## Homo sapiens KYNU, Kynureninase [Q16719] (entries 1 to 177 of 355)

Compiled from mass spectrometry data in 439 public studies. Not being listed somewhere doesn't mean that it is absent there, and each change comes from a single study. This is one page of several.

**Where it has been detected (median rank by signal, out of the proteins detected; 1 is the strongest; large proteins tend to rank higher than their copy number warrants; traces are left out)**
- giant cell tumor of bone cells | #140 of 7000 (1 study)
- A549 cells (Homo sapiens with Influenza B virus) | #170 of 5300 (1 study)
- A549 cells (Homo sapiens with Influenza A virus) | #210 of 7100 (4 studies, 130 to 930)
- SiHa cells (Homo sapiens with Human papillomavirus type 16) | #170 of 3900 (1 study)
- A549-ACE2 cells (Homo sapiens with Severe acute respiratory syndrome-related coronavirus) | #220 of 5700 (1 study)
- H1944 cells | #150 of 2700 (1 study)
- A549-hACE2 cells | #240 of 6700 (1 study)
- NCI-H292 cells | #130 of 2000 (1 study)
- U-87 MG cells | #220 of 5200 (4 studies, 150 to 570)
- A549-hACE2 cells (Homo sapiens with Severe acute respiratory syndrome coronavirus 2) | #250 of 6700 (1 study)
- H4 cells | #220 of 5100 (1 study)
- LM3 cells | #230 of 5300 (1 study)
- A549 cells | #260 of 6200 (33 studies, middle half 160 to 400)
- A549 cells (Homo sapiens with Severe acute respiratory syndrome coronavirus 2) | #220 of 4100 (4 studies, 210 to 570)
- BT12 cells | #180 of 2400 (1 study)
- mature monocyte-derived dendritic cells (Homo sapiens with human herpesvirus 2) | #270 of 3800 (1 study)
- A549 cells (Homo sapiens with Simian adenovirus Y25 with Severe acute respiratory syndrome coronavirus 2) | #390 of 6400 (1 study)
- KKU-100 cells | #57 of 130 (1 study)
- monocyte-derived mature dendritic cells (Homo sapiens with Human alphaherpesvirus 2) | #330 of 3900 (1 study)
- SCaBER cells | #390 of 5400 (1 study)
- SiHa cells | #210 of 1400 (1 study)
- monocytes (Homo sapiens with Zika virus) | #300 of 2800 (1 study)
- HCCLM3 cells | #460 of 5800 (1 study)
- monocyte-derived macrophages | #380 of 3900 (10 studies, middle half 320 to 470)
- macrophages | #370 of 3600 (2 studies, 320 to 430)
- A549-ACE2 cells (Homo sapiens with Severe acute respiratory syndrome coronavirus 2) | #470 of 5700 (3 studies, 240 to 1100)
- QH cells | #380 of 3500 (1 study)
- urothelial tumor cells | #390 of 3700 (1 study)
- A549 cells (Homo sapiens with Human adenovirus C serotype 5) | #480 of 5600 (1 study)
- NCI-H2030 cells | #480 of 5600 (2 studies, 230 to 740)
- monocyte-derived mature dendritic cells | #400 of 3900 (1 study)
- mature monocyte-derived dendritic cells | #400 of 3800 (1 study)
- HCA2 fibroblasts | #310 of 2000 (1 study)
- Huh1 cells | #540 of 5900 (2 studies, 410 to 660)
- mature monocyte-derived dendritic cells (Homo sapiens with human herpesvirus 1) | #430 of 3800 (1 study)
- monocyte-derived mature dendritic cells (Homo sapiens with Human alphaherpesvirus 1) | #440 of 3900 (1 study)
- monocytes | #390 of 3000 (3 studies, 240 to 1500)
- A549-ACE2 cells | #540 of 5700 (3 studies, 280 to 1200)
- cultured breast cell line | #620 of 6900 (1 study)
- tear fluid and conjunctival cells | #250 of 1100 (1 study)
- urothelial tumoroids | #470 of 3800 (1 study)
- cervical squamous cell carcinoma cells | #610 of 6300 (1 study)
- bronchial epithelial cells (Homo sapiens with Severe acute respiratory syndrome-related coronavirus) | #570 of 5400 (1 study)
- bronchial epithelial cells (Homo sapiens with Severe acute respiratory syndrome coronavirus 2) | #600 of 5400 (1 study)
- circulating osteoprogenitor cells | #440 of 2900 (1 study)
- H292 cells | #360 of 1700 (1 study)
- HPNE cells | #620 of 4900 (1 study)
- cholangiocytes | #780 of 7500 (1 study)
- NUGC cells | #440 of 2200 (1 study)
- ocular surface | #380 of 1600 (1 study)
- pericytes (Homo sapiens with Severe acute respiratory syndrome coronavirus 2) | #840 of 6500 (1 study)
- tear fluid | #550 of 2700 (6 studies, 220 to 820)
- low-grade serous ovarian cancer cells | #620 of 3400 (1 study)
- myospheres | #530 of 2500 (1 study)
- MDA-MB-468 cells | #820 of 5600 (5 studies, 350 to 1000)
- CFPAC-1 cells | #560 of 2300 (1 study)
- SUM159PT cells | #880 of 5500 (5 studies, 280 to 2100)
- THP-1 cells (Homo sapiens with Mycobacterium marinum) | #670 of 3100 (1 study)
- pericytes (Homo sapiens with Human immunodeficiency virus 1 with Severe acute respiratory syndrome coronavirus 2) | #980 of 6500 (1 study)
- mammary epithelial and breast cancer cell lines | #810 of 4300 (1 study)
- SU.86.86 cells | #1100 of 7900 (1 study)
- MCF-7 cells | #820 of 4200 (35 studies, middle half 630 to 1300)
- THP-1 macrophages | #790 of 4000 (10 studies, middle half 530 to 1400)
- tumor interstitial fluid | #600 of 2200 (1 study)
- iPSC-derived macrophages | #870 of 4500 (4 studies, 660 to 1400)
- Calu-3 cells (Homo sapiens with Severe acute respiratory syndrome coronavirus 2) | #1100 of 7400 (4 studies, 850 to 3700)
- EBC-1 cells | #1100 of 7100 (1 study)
- liver | #920 of 4700 (19 studies, middle half 860 to 1200)
- A-498 cells | #980 of 5300 (2 studies, 790 to 1200)
- hepatocytes | #820 of 3500 (7 studies, 720 to 1800)
- primary hepatocytes | #1000 of 4900 (3 studies, 890 to 1100)
- T47D cells | #1000 of 4800 (7 studies, 210 to 1400)
- A375R cells | #1100 of 5600 (1 study)
- pericytes | #1200 of 6500 (1 study)
- Caki-2 cells | #680 of 2100 (2 studies, 440 to 920)
- LM2 cells | #1300 of 7400 (1 study)
- BxPC-3 cells | #890 of 3300 (3 studies, 830 to 1300)
- H460 cells | #880 of 3000 (1 study)
- tumor-associated macrophages | #1100 of 4700 (2 studies, 360 to 1900)
- limbal epithelial stem cells | #1100 of 4100 (1 study)
- placenta barrier model | #1400 of 7000 (1 study)
- bronchial epithelial cells | #1100 of 4600 (2 studies, 650 to 1600)
- MCF7 and T47D cells | #1500 of 7400 (1 study)
- MCF10A cells | #1200 of 4500 (10 studies, middle half 570 to 1700)
- OKF6/TERT1 cells | #1100 of 4100 (1 study)
- DU145 cells | #1400 of 6200 (2 studies, 1200 to 1600)
- A375 cells | #1400 of 5900 (14 studies, middle half 1200 to 1600)
- microglia | #1500 of 7200 (1 study)
- THP-1 cells (Homo sapiens with Semliki Forest virus) | #1300 of 4900 (1 study)
- H1792 cells | #990 of 2900 (1 study)
- iPSC-derived microglia | #1300 of 4800 (4 studies, 540 to 1800)
- bronchoalveolar lavage fluid | #700 of 1400 (2 studies, 590 to 820)
- THP-1 cells | #1400 of 5900 (13 studies, middle half 920 to 2100)
- liver microtissues | #680 of 1300 (1 study)
- SD-1 cells | #1400 of 5700 (1 study)
- NCH82 cells | #970 of 2600 (1 study)
- liver spheroids | #1500 of 5900 (1 study)
- C3A cells | #1100 of 3400 (1 study)
- NCI-H838 cells | #1100 of 3100 (1 study)
- skeletal muscle myotubes | #1100 of 3400 (2 studies, 1100 to 1200)
- intervertebral disc (Homo sapiens with Mycobacterium tuberculosis) | #760 of 1400 (1 study)
- HepG2 cells | #1700 of 6200 (19 studies, middle half 1400 to 2700)
- HepAD38 cells | #1400 of 4400 (1 study)
- HPAF-II cells | #1500 of 4900 (1 study)
- THP-1 macrophages (Homo sapiens with Vaccinia virus) | #1800 of 7200 (1 study)
- nasal secretions | #800 of 1400 (1 study)
- MCF7-TR cells | #770 of 1300 (1 study)
- SET-2 cells | #1700 of 5900 (1 study)
- intermediate monocytes | #1400 of 4100 (1 study)
- HGEK-16 gingival keratinocytes (Homo sapiens with Aggregatibacter actinomycetemcomitans) | #1300 of 3300 (1 study)
- head and neck squamous cell carcinoma tumor | #2100 of 9200 (1 study)
- gingival crevicular fluid (Homo sapiens with microbial community) | #1100 of 2500 (1 study)
- hepatocyte spheroids | #1300 of 3200 (3 studies, 760 to 1400)
- BT-549 cells | #1900 of 7000 (3 studies, 1500 to 4600)
- HCC1937 cells | #1500 of 4100 (1 study)
- metastatic pancreatic ductal adenocarcinoma tumor | #2000 of 7000 (1 study)
- hCMEC/D3 cells | #1300 of 3200 (1 study)
- SNU-387 cells | #1900 of 6300 (2 studies, 1500 to 2200)
- low-grade serous ovarian carcinoma cell lines | #1800 of 5500 (1 study)
- gingival fibroblasts (Homo sapiens with Human alphaherpesvirus 1) | #1700 of 5200 (1 study)
- GAMG cells | #2000 of 7000 (2 studies, 660 to 3300)
- MelJuSo cells | #1700 of 5000 (2 studies, 970 to 2400)
- JHOC-5 cells | #2000 of 6900 (2 studies, 620 to 3400)
- SCC61 cells | #1400 of 3300 (1 study)
- lung adenocarcinoma cells | #2100 of 7100 (2 studies, 1500 to 2600)
- 1321N1 cells | #2600 of 11000 (1 study)
- sonicate fluid | #1100 of 1900 (2 studies, 680 to 1500)
- LN-229 cells | #1400 of 2900 (1 study)
- HGEK-16 gingival keratinocytes (Homo sapiens with Aggregatibacter aphrophilus) | #1500 of 3300 (1 study)
- synovial fibroblasts | #2000 of 6000 (1 study)
- EA.hy926 cells | #2300 of 7900 (2 studies, 1600 to 3000)
- 3D bone model | #1500 of 3300 (1 study)
- MV4-11 cells | #2100 of 6700 (5 studies, 1500 to 4800)
- stratum corneum | #1500 of 3500 (1 study)
- pancreatic ductal adenocarcinoma cells | #990 of 1400 (1 study)
- kidney tubulointerstitium | #2200 of 6800 (1 study)
- bile | #1200 of 2000 (2 studies, 1100 to 1300)
- dental pulp stem cells | #1800 of 4400 (1 study)
- nasal epithelium ALI culture (Homo sapiens with Severe acute respiratory syndrome coronavirus 2) | #1800 of 4300 (1 study)
- carotid artery | #1300 of 2200 (1 study)
- lung | #1900 of 4700 (5 studies, 610 to 2400)
- chronic lymphocytic leukemia cells | #1700 of 3600 (2 studies, 1500 to 1800)
- SK-MEL-147 cells | #2500 of 8000 (1 study)
- urinary bladder | #1600 of 3100 (2 studies, 940 to 2200)
- MDA-MB-231 cells | #2100 of 5600 (18 studies, middle half 1300 to 3400)
- pancreatic cancer cell lines | #1700 of 3500 (1 study)
- tumor pericytes | #2200 of 5600 (1 study)
- nasal epithelium ALI culture | #1900 of 4300 (1 study)
- SK-BR-3 cells | #2200 of 5600 (1 study)
- liver metastasis | #2500 of 7000 (1 study)
- monocyte-derived dendritic cells | #1400 of 2100 (1 study)
- SW1990 cells | #2500 of 7000 (1 study)
- T2 cells | #2100 of 4700 (1 study)
- SK-MEL-2 cells | #2500 of 6600 (1 study)
- AML cells | #2400 of 6200 (2 studies, 650 to 4100)
- MDA-MB-231-LM2 cells | #2300 of 5600 (1 study)
- tonsil | #2200 of 5000 (1 study)
- HGEK-16 gingival keratinocytes (Homo sapiens with Aggregatibacter aphrophilus with Aggregatibacter actinomycetemcomitans) | #1800 of 3300 (1 study)
- colon | #2200 of 4800 (1 study)
- pleura | #2400 of 5500 (1 study)
- lung tumor | #2200 of 4700 (5 studies, 1300 to 2900)
- MFM223 and MDA-MB-231 cells | #2600 of 6900 (1 study)
- AsPC-1 cells | #2600 of 6700 (1 study)
- trophectoderm stem cells | #1800 of 3000 (1 study)
- T-REx-293 cells | #3100 of 8900 (1 study)
- pancreatic tumor | #3000 of 8200 (2 studies, 2200 to 3700)
- HUVEC-CS cells | #2500 of 5900 (1 study)
- Calu-3 cells | #2800 of 7400 (2 studies, 860 to 4800)
- K562 cells | #2900 of 7300 (5 studies, 2200 to 3500)
- HGEK-16 gingival keratinocytes | #1900 of 3100 (1 study)
- kidney cortex | #2700 of 6200 (1 study)
- ovarian clear cell carcinoma cells | #2800 of 6100 (1 study)
- carotid atherosclerotic plaque | #2400 of 4400 (1 study)
- skin tumor | #2900 of 6500 (1 study)
- N/TERT keratinocytes | #2500 of 4700 (1 study)
- breast tumor | #2600 of 5400 (2 studies, 1200 to 4100)
- kidney | #2400 of 4500 (3 studies, 2100 to 3600)